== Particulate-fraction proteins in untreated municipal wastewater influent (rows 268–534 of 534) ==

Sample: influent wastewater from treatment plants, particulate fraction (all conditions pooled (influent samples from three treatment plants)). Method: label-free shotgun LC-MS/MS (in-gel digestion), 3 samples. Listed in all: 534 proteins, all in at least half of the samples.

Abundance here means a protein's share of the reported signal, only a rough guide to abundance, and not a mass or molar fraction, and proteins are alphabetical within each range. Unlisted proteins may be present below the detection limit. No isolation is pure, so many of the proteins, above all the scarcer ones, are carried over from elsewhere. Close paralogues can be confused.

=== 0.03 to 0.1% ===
acsA (Acetyl-coenzyme A synthetase) from Methylocella silvestris; adhE (Bifunctional aldehyde-alcohol dehydrogenase AdhE) from Escherichia coli; argG (Argininosuccinate synthase) from Methylobacillus flagellatus: usual location: cytoplasm; aspS (Aspartate--tRNA(Asp/Asn) ligase) from Marinobacter nauticus: usual location: cytoplasm; atpA (ATP synthase subunit alpha) from Methylibium petroleiphilum: usual location: cell inner membrane; atpA (ATP synthase subunit alpha) from Chromobacterium violaceum: usual location: cell inner membrane; atpA (ATP synthase subunit alpha) from Mycobacterium ulcerans: usual location: cell membrane; atpA (ATP synthase subunit alpha) from Acinetobacter baumannii: usual location: cell inner membrane; atpA (ATP synthase subunit alpha) from Thiobacillus denitrificans: usual location: cell inner membrane; atpA (ATP synthase subunit alpha) from Ruegeria sp.: usual location: cell inner membrane; atpD (ATP synthase subunit beta) from Acidovorax sp.: usual location: cell inner membrane; atpD (ATP synthase subunit beta) from Maricaulis maris: usual location: cell inner membrane; atpD (ATP synthase subunit beta) from Wolbachia pipientis: usual location: cell membrane; atpD (ATP synthase subunit beta) from Methylibium petroleiphilum: usual location: cell inner membrane; atpD (ATP synthase subunit beta) from Streptomyces lividans: usual location: cell membrane; atpD (ATP synthase subunit beta) from Desulfosudis oleivorans: usual location: cell inner membrane; atpG (ATP synthase gamma chain) from Aliarcobacter butzleri: usual location: cell inner membrane; bipA (Large ribosomal subunit assembly factor BipA) from Buchnera aphidicola: usual location: cytoplasm; Ckmt1 (Creatine kinase U-type, mitochondrial) from Rattus norvegicus: usual location: mitochondrion; clpB (Chaperone protein ClpB) from Pseudomonas aeruginosa: usual location: cytoplasm.
clpB (Chaperone protein ClpB) from Ralstonia nicotianae: usual location: cytoplasm; crp (cAMP-activated global transcriptional regulator CRP) from Klebsiella aerogenes; CSY1 (Citrate synthase 1, peroxisomal) from Arabidopsis thaliana: usual location: peroxisome; davT (5-aminovalerate aminotransferase DavT) from Pseudomonas aeruginosa; dnaK (Chaperone protein DnaK) from Salinispora tropica; dnaK (Chaperone protein DnaK) from Acidovorax ebreus; dnaK (Chaperone protein DnaK) from Pseudomonas putida; eno (Enolase) from Bifidobacterium adolescentis: usual location: cytoplasm and secreted; eno (Enolase) from Dinoroseobacter shibae: usual location: cytoplasm and secreted; eno (Enolase) from Phocaeicola vulgatus: usual location: cytoplasm and secreted; eno (Enolase) from Acidobacterium capsulatum: usual location: cytoplasm and secreted; fadA (Putative acyltransferase Rv0859) from Mycobacterium tuberculosis; fadE5 (Broad-specificity linear acyl-CoA dehydrogenase FadE5) from Mycolicibacterium smegmatis; fbpB (Diacylglycerol acyltransferase/mycolyltransferase Ag85B) from Mycobacterium tuberculosis: usual location: secreted; fusA (Elongation factor G) from Aliarcobacter butzleri: usual location: cytoplasm; fusA (Elongation factor G) from Bacteroides fragilis: usual location: cytoplasm; fusA (Elongation factor G) from Acetivibrio thermocellus: usual location: cytoplasm; gapA (Glyceraldehyde-3-phosphate dehydrogenase) from Staphylococcus aureus: usual location: cytoplasm; garA (Glycogen accumulation regulator GarA) from Mycolicibacterium smegmatis; gdhB (NAD-specific glutamate dehydrogenase) from Bacteroides fragilis.
glcB (Malate synthase G) from Mycobacterium avium: usual location: cytoplasm; glyQS (Glycine--tRNA ligase) from Agathobacter rectalis: usual location: cytoplasm; groEL (Chaperonin GroEL) from Acinetobacter baumannii: usual location: cytoplasm; groEL (Chaperonin GroEL) from Francisella philomiragia: usual location: cytoplasm; groEL (Chaperonin GroEL) from Cupriavidus taiwanensis: usual location: cytoplasm; groEL (Chaperonin GroEL) from Methylobacterium radiotolerans: usual location: cytoplasm; groEL1 (Chaperonin GroEL 1) from Mycobacterium sp.: usual location: cytoplasm; groEL1 (Chaperonin GroEL 1) from Cutibacterium acnes: usual location: cytoplasm; groEL2 (Chaperonin GroEL 2) from Rhodococcus jostii: usual location: cytoplasm; groEL4 (Chaperonin GroEL 4) from Paraburkholderia xenovorans: usual location: cytoplasm; groES (Co-chaperonin GroES) from Mycolicibacterium smegmatis: usual location: cytoplasm; guaA (GMP synthase [glutamine-hydrolyzing]) from Pseudomonas fluorescens; GY1 (Glycinin G1) from Glycine max: usual location: endoplasmic reticulum and protein storage vacuole; hslU (ATP-dependent protease ATPase subunit HslU) from Stutzerimonas stutzeri: usual location: cytoplasm; htpG (Chaperone protein HtpG) from Verminephrobacter eiseniae: usual location: cytoplasm; ilvC (Ketol-acid reductoisomerase (NADP(+))) from Aliarcobacter butzleri; ilvC (Ketol-acid reductoisomerase (NADP(+))) from Mycobacterium ulcerans; ino1 (Inositol-3-phosphate synthase) from Mycolicibacterium smegmatis; leuA (2-isopropylmalate synthase) from Nitrosomonas europaea: usual location: cytoplasm; lptD (LPS-assembly protein LptD) from Pseudomonas fluorescens: usual location: cell outer membrane.
mmdA (Methylmalonyl-CoA decarboxylase subunit alpha) from Veillonella parvula: usual location: cell membrane; narG (Respiratory nitrate reductase 1 alpha chain) from Escherichia coli: usual location: cell membrane; nifJ (Pyruvate-flavodoxin oxidoreductase) from Rhodospirillum rubrum; nuoC (NADH-quinone oxidoreductase subunit C) from Xylella fastidiosa: usual location: cell inner membrane; obg (GTPase Obg) from Bordetella parapertussis: usual location: cytoplasm; oraE (D-ornithine 4,5-aminomutase subunit beta) from Acetoanaerobium sticklandii; P19213 (Creatinase) from Flavobacterium sp.; P28724 (NADP-specific glutamate dehydrogenase) from Giardia intestinalis; pfp (Pyrophosphate--fructose 6-phosphate 1-phosphotransferase) from Methylomonas methanica: usual location: cytoplasm; pgk (Phosphoglycerate kinase) from Mycobacterium ulcerans: usual location: cytoplasm; PGK1 (Phosphoglycerate kinase 1) from Pan troglodytes: usual location: cytoplasm and cytosol; plsX (Phosphate acyltransferase) from Aliarcobacter butzleri: usual location: cytoplasm; pnp (Polyribonucleotide nucleotidyltransferase) from Pseudomonas fluorescens: usual location: cytoplasm; Q2MY39 (Patatin-12) from Solanum tuberosum: usual location: vacuole; RA16 (Alpha-amylase/trypsin inhibitor RA16) from Oryza sativa: usual location: secreted; rbcL (Ribulose bisphosphate carboxylase large chain) from Cuscuta reflexa: usual location: plastid; rne (Ribonuclease E) from Escherichia coli: usual location: cytoplasm and cell inner membrane; rny (Ribonuclease Y) from Phocaeicola vulgatus: usual location: cell membrane; rplA (Large ribosomal subunit protein uL1) from Methylobacillus flagellatus; rplA (Large ribosomal subunit protein uL1) from Streptococcus equi.
rplA (Large ribosomal subunit protein uL1) from Pseudomonas fluorescens; rplA (Large ribosomal subunit protein uL1) from Variovorax paradoxus; rplA (Large ribosomal subunit protein uL1) from Albidiferax ferrireducens; rplA (Large ribosomal subunit protein uL1) from Klebsiella pneumoniae; rplA (Large ribosomal subunit protein uL1) from Polynucleobacter asymbioticus; rplA (Large ribosomal subunit protein uL1) from Vibrio cholerae; rplB (Large ribosomal subunit protein uL2) from Beutenbergia cavernae; rplC (Large ribosomal subunit protein uL3) from Mycobacterium ulcerans; rplE (Large ribosomal subunit protein uL5) from Agathobacter rectalis; rplE (Large ribosomal subunit protein uL5) from Paracidovorax citrulli; rplN (Large ribosomal subunit protein uL14) from Paracidovorax citrulli; rplP (Large ribosomal subunit protein uL16) from Aeromonas hydrophila; rplP (Large ribosomal subunit protein uL16) from Pseudomonas syringae; rplP (Large ribosomal subunit protein uL16) from Leifsonia xyli; rplS (Large ribosomal subunit protein bL19) from Aliarcobacter butzleri; rpoA (DNA-directed RNA polymerase subunit alpha) from Pseudomonas fluorescens; rpoA (DNA-directed RNA polymerase subunit alpha) from Mycolicibacterium vanbaalenii; rpoC (DNA-directed RNA polymerase subunit beta') from Nocardioides sp.; rpoC (DNA-directed RNA polymerase subunit beta') from Phocaeicola vulgatus; rpsB (Small ribosomal subunit protein uS2) from Paraburkholderia phymatum.
rpsB (Small ribosomal subunit protein uS2) from Paracidovorax citrulli; rpsB (Small ribosomal subunit protein uS2) from Latilactobacillus sakei; rpsB (Small ribosomal subunit protein uS2) from Acinetobacter baylyi; rpsC (Small ribosomal subunit protein uS3) from Alkaliphilus metalliredigens; rpsC (Small ribosomal subunit protein uS3) from Mycobacterium sp.; rpsD (Small ribosomal subunit protein uS4) from Aeromonas hydrophila; rpsE (Small ribosomal subunit protein uS5) from Acinetobacter baumannii; rpsH (Small ribosomal subunit protein uS8) from Acinetobacter baylyi; rpsM (Small ribosomal subunit protein uS13) from Acinetobacter baumannii; tig (Trigger factor) from Paracidovorax citrulli: usual location: cytoplasm; tpiA (Triosephosphate isomerase) from Nocardia farcinica: usual location: cytoplasm; tuf (Elongation factor Tu) from Novosphingobium aromaticivorans: usual location: cytoplasm; tuf (Elongation factor Tu) from Bifidobacterium longum: usual location: cytoplasm; tuf (Elongation factor Tu) from Rhodococcus erythropolis: usual location: cytoplasm; tuf1 (Elongation factor Tu) from Cereibacter sphaeroides: usual location: cytoplasm; tuf2 (Elongation factor Tu 2) from Methylobacillus flagellatus: usual location: cytoplasm; tufA (Elongation factor Tu) from Klebsiella pneumoniae: usual location: cytoplasm; tufA (Elongation factor Tu) from Rhizobium radiobacter: usual location: cytoplasm; ureC (Urease subunit alpha) from Photorhabdus laumondii: usual location: cytoplasm; xylA (Xylose isomerase) from Bacteroides thetaiotaomicron: usual location: cytoplasm.
ydcT (Uncharacterized ABC transporter ATP-binding protein YdcT) from Escherichia coli.

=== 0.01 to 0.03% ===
acsA1 (Acetyl-coenzyme A synthetase 1) from Pseudomonas putida; ahcY (Adenosylhomocysteinase) from Ralstonia nicotianae: usual location: cytoplasm; ahcY (Adenosylhomocysteinase) from Acinetobacter baylyi: usual location: cytoplasm; alaS (Alanine--tRNA ligase) from Pseudomonas fluorescens: usual location: cytoplasm; Alb (Albumin) from Mus musculus: usual location: secreted; ANXA1 (Annexin A1) from Pan troglodytes: usual location: nucleus and cytoplasm; argG (Argininosuccinate synthase) from Methylibium petroleiphilum: usual location: cytoplasm; argG (Argininosuccinate synthase) from Acidovorax sp.: usual location: cytoplasm; aspS (Aspartate--tRNA(Asp/Asn) ligase) from Acinetobacter baumannii: usual location: cytoplasm; atpA (ATP synthase subunit alpha) from Saccharopolyspora erythraea: usual location: cell membrane; atpB (ATP synthase subunit a) from Acinetobacter baylyi: usual location: cell inner membrane; atpD (ATP synthase subunit beta) from Rhodospirillum rubrum: usual location: cell inner membrane; atpD (ATP synthase subunit beta) from Delftia acidovorans: usual location: cell inner membrane; atpD (ATP synthase subunit beta) from Rhodopirellula baltica: usual location: cell inner membrane; atpD (ATP synthase subunit beta) from Lawsonia intracellularis: usual location: cell membrane; atpD (ATP synthase subunit beta) from Bordetella avium: usual location: cell inner membrane; atpD (ATP synthase subunit beta) from Aeromonas salmonicida: usual location: cell inner membrane; atpF (ATP synthase subunit b) from Pseudomonas fluorescens: usual location: cell inner membrane; bauC (Malonate-semialdehyde dehydrogenase) from Pseudomonas aeruginosa; carB (Carbamoyl phosphate synthase large chain) from Pseudomonas syringae; cat (Catalase) from Onchocerca volvulus; clpB (Chaperone protein ClpB) from Mesorhizobium japonicum: usual location: cytoplasm.
clpC (ATP-dependent Clp protease ATP-binding subunit ClpA homolog) from Porphyra purpurea: usual location: plastid and chloroplast; clpX (ATP-dependent Clp protease ATP-binding subunit ClpX) from Desulfotalea psychrophila; dnaK (Chaperone protein DnaK) from Verminephrobacter eiseniae; dnaK (Chaperone protein DnaK) from Prosthecochloris aestuarii; eno (Enolase) from Citrifermentans bemidjiense: usual location: cytoplasm and secreted; eno (Enolase) from Verminephrobacter eiseniae: usual location: cytoplasm and secreted; eno (Enolase) from Klebsiella pneumoniae: usual location: cytoplasm and secreted; eno (Enolase) from Enterococcus hirae: usual location: cytoplasm and secreted; etfA (Electron transfer flavoprotein subunit alpha) from Bradyrhizobium diazoefficiens; fadA (3-ketoacyl-CoA thiolase) from Acinetobacter baumannii: usual location: cytoplasm; fadB (Fatty acid oxidation complex subunit alpha) from Acinetobacter baumannii; fccB (Sulfide dehydrogenase [flavocytochrome c] flavoprotein chain) from Allochromatium vinosum: usual location: periplasm; frdA (Fumarate reductase flavoprotein subunit) from Wolinella succinogenes: usual location: cell inner membrane; ftsZ (Cell division protein FtsZ) from Mycobacterium tuberculosis: usual location: cytoplasm; fusA (Elongation factor G) from Aeromonas hydrophila: usual location: cytoplasm; fusA (Elongation factor G) from Streptococcus mutans: usual location: cytoplasm; fusA (Elongation factor G) from Acidovorax sp.: usual location: cytoplasm; fusA (Elongation factor G) from Bifidobacterium adolescentis: usual location: cytoplasm; gapA (Glyceraldehyde-3-phosphate dehydrogenase) from Mycolicibacterium smegmatis: usual location: cytoplasm; GAPC (Glyceraldehyde-3-phosphate dehydrogenase, cytosolic) from Petroselinum crispum: usual location: cytoplasm; GDHA (NADP-specific glutamate dehydrogenase) from Schwanniomyces occidentalis; gltA (Citrate synthase) from Acinetobacter calcoaceticus.
gltA2 (Citrate synthase 1) from Mycobacterium tuberculosis; gltX (Glutamate--tRNA ligase) from Phocaeicola vulgatus: usual location: cytoplasm; glyA2 (Serine hydroxymethyltransferase 2) from Pseudomonas fluorescens: usual location: cytoplasm; groEL (Chaperonin GroEL) from Shewanella piezotolerans: usual location: cytoplasm; groEL (Chaperonin GroEL) from Nitrosospira multiformis: usual location: cytoplasm; groEL (Chaperonin GroEL) from Rhizobium leguminosarum: usual location: cytoplasm; groEL2 (Chaperonin GroEL 2) from Syntrophus aciditrophicus: usual location: cytoplasm; gyrA (DNA gyrase subunit A) from Mycolicibacterium smegmatis: usual location: cytoplasm; HBB (Hemoglobin subunit beta) from Macaca mulatta; hcp (Hydroxylamine reductase) from Desulfovibrio desulfuricans: usual location: cytoplasm; hutU (Urocanate hydratase) from Pseudomonas syringae: usual location: cytoplasm; ilvC2 (Ketol-acid reductoisomerase (NADP(+)) 2) from Bifidobacterium longum; ilvD (Dihydroxy-acid dehydratase) from Synechococcus elongatus; ilvD (Dihydroxy-acid dehydratase) from Pseudomonas putida; kamA (L-lysine 2,3-aminomutase) from Acetoanaerobium sticklandii; LC (Outer membrane porin protein LC) from Enterobacteria phage PA-2: usual location: host cell outer membrane; lon (Lon protease) from Acinetobacter baumannii: usual location: cytoplasm; lpd (Dihydrolipoyl dehydrogenase) from Vibrio parahaemolyticus: usual location: cytoplasm; metK (S-adenosylmethionine synthase) from Pediococcus pentosaceus: usual location: cytoplasm; ndk (Nucleoside diphosphate kinase) from Parvibaculum lavamentivorans: usual location: cytoplasm; P07219 (Phaseolin, alpha-type) from Phaseolus vulgaris: usual location: vacuole and aleurone grain; P10802 (Dihydrolipoyllysine-residue acetyltransferase component of pyruvate dehydrogenase complex) from Azotobacter vinelandii.
pckA (Phosphoenolpyruvate carboxykinase (ATP)) from Anaerobiospirillum succiniciproducens: usual location: cytoplasm; pgk (Phosphoglycerate kinase) from Nitrosomonas europaea: usual location: cytoplasm; pkm (Pyruvate kinase PKM) from Xenopus laevis; ppc (Phosphoenolpyruvate carboxylase) from Aeromonas hydrophila; prdB (D-proline reductase subunit gamma) from Acetoanaerobium sticklandii: usual location: cytoplasm; Q41448 (Aspartic protease inhibitor 7) from Solanum tuberosum: usual location: vacuole; recA (Protein RecA) from Bacteroides thetaiotaomicron: usual location: cytoplasm; recA (Protein RecA) from Herminiimonas arsenicoxydans: usual location: cytoplasm; ribH (6,7-dimethyl-8-ribityllumazine synthase) from Pseudomonas putida; rplA (Large ribosomal subunit protein uL1) from Aeromonas hydrophila; rplB (Large ribosomal subunit protein uL2) from Pseudomonas fluorescens; rplE (Large ribosomal subunit protein uL5) from Tolumonas auensis; rplE (Large ribosomal subunit protein uL5) from Cronobacter sakazakii; rplE (Large ribosomal subunit protein uL5) from Proteus mirabilis; rplE (Large ribosomal subunit protein uL5) from Listeria monocytogenes; rplL (Large ribosomal subunit protein bL12) from Lachnospira eligens; rplN (Large ribosomal subunit protein uL14) from Stutzerimonas stutzeri; rplS (Large ribosomal subunit protein bL19) from Verminephrobacter eiseniae; rplV (Large ribosomal subunit protein uL22) from Paracidovorax citrulli; rpoA (DNA-directed RNA polymerase subunit alpha) from Nitrosospira multiformis; rpoA (DNA-directed RNA polymerase subunit alpha) from Phocaeicola vulgatus; rpoB (DNA-directed RNA polymerase subunit beta) from Nitrosomonas eutropha.
rpoB (DNA-directed RNA polymerase subunit beta) from Alkaliphilus metalliredigens; rpoB (DNA-directed RNA polymerase subunit beta) from Phocaeicola vulgatus; rpoC (DNA-directed RNA polymerase subunit beta') from Psychromonas ingrahamii; rpoC (DNA-directed RNA polymerase subunit beta') from Delftia acidovorans; rpoC (DNA-directed RNA polymerase subunit beta') from Methylorubrum extorquens; rpoC (DNA-directed RNA polymerase subunit beta') from Verminephrobacter eiseniae; rpoC (DNA-directed RNA polymerase subunit beta') from Psychrobacter arcticus; rpsA (Small ribosomal subunit protein bS1) from Providencia sp; rpsB (Small ribosomal subunit protein uS2) from Alkalilimnicola ehrlichii; rpsB (Small ribosomal subunit protein uS2) from Rhodococcus erythropolis; rpsB (Small ribosomal subunit protein uS2) from Levilactobacillus brevis; rpsC (Small ribosomal subunit protein uS3) from Acidovorax sp.; rpsC (Small ribosomal subunit protein uS3) from Cronobacter sakazakii; rpsG (Small ribosomal subunit protein uS7) from Bacillus cytotoxicus; rpsS (Small ribosomal subunit protein uS19) from Buchnera aphidicola; secA (Protein translocase subunit SecA) from Campylobacter lari: usual location: cell inner membrane and cytoplasm; secD (Protein translocase subunit SecD) from Pseudomonas aeruginosa: usual location: cell inner membrane; sigA (RNA polymerase sigma factor SigA) from Mycobacterium tuberculosis: usual location: cytoplasm; sucC (Succinate--CoA ligase [ADP-forming] subunit beta) from Polaromonas naphthalenivorans; sucC (Succinate--CoA ligase [ADP-forming] subunit beta) from Pseudomonas fluorescens; sucD (Succinate--CoA ligase [ADP-forming] subunit alpha) from Mycobacterium tuberculosis; tolQ (Tol-Pal system protein TolQ) from Pseudomonas aeruginosa: usual location: cell inner membrane.
tuf (Elongation factor Tu) from Bacteroides fragilis: usual location: cytoplasm; tuf (Elongation factor Tu) from Cytophaga hutchinsonii: usual location: cytoplasm; tuf (Elongation factor Tu) from Azobacteroides pseudotrichonymphae: usual location: cytoplasm; tuf (Elongation factor Tu) from Leuconostoc citreum: usual location: cytoplasm; tuf (Elongation factor Tu) from Buchnera aphidicola: usual location: cytoplasm; tuf (Elongation factor Tu) from Lachnospira eligens: usual location: cytoplasm; tuf1 (Elongation factor Tu) from Aeromonas salmonicida: usual location: cytoplasm; tuf1 (Elongation factor Tu) from Nitrosococcus oceani: usual location: cytoplasm; tuf1 (Elongation factor Tu 1) from Caulobacter sp.: usual location: cytoplasm; tuf1 (Elongation factor Tu) from Geotalea uraniireducens: usual location: cytoplasm.

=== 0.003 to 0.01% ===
clpB (Chaperone protein ClpB) from Xylella fastidiosa; clpB (Chaperone protein ClpB) from Mycobacterium tuberculosis; clpX (ATP-dependent Clp protease ATP-binding subunit ClpX) from Acinetobacter baumannii; cysD (Sulfate adenylyltransferase subunit 2) from Acinetobacter baumannii; dnaK (Chaperone protein DnaK) from Methylibium petroleiphilum; eno (Enolase) from Acinetobacter baylyi; groEL4 (Chaperonin GroEL 4) from Mesorhizobium japonicum; guaA (GMP synthase [glutamine-hydrolyzing]) from Parabacteroides distasonis; gyrA (DNA gyrase subunit A) from Shigella flexneri; ispG (4-hydroxy-3-methylbut-2-en-1-yl diphosphate synthase (flavodoxin)) from Mycobacterium bovis; lpdA (Dihydrolipoyl dehydrogenase) from Escherichia coli; nuoC (NADH-quinone oxidoreductase subunit C/D) from Acinetobacter baumannii; purA (Adenylosuccinate synthetase) from Pseudomonas fluorescens; recA (Protein RecA) from Neisseria cinerea; rplA (Large ribosomal subunit protein uL1) from Phocaeicola vulgatus; rplE (Large ribosomal subunit protein uL5) from Nitrosospira multiformis; rplL (Large ribosomal subunit protein bL12) from Stutzerimonas stutzeri; rpoC (DNA-directed RNA polymerase subunit beta') from Aeromonas hydrophila.
rpoC (DNA-directed RNA polymerase subunit beta') from Bordetella petrii; rpoD (RNA polymerase sigma factor RpoD) from Serratia marcescens; rpsB (Small ribosomal subunit protein uS2) from Psychromonas ingrahamii; rpsB (Small ribosomal subunit protein uS2) from Psychrobacter arcticus; rpsJ (Small ribosomal subunit protein uS10) from Mycobacterium ulcerans; secA1 (Protein translocase subunit SecA 1) from Corynebacterium jeikeium; valS (Valine--tRNA ligase) from Acinetobacter baylyi.

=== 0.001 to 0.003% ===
groEL (Chaperonin GroEL): usual location: cytoplasm.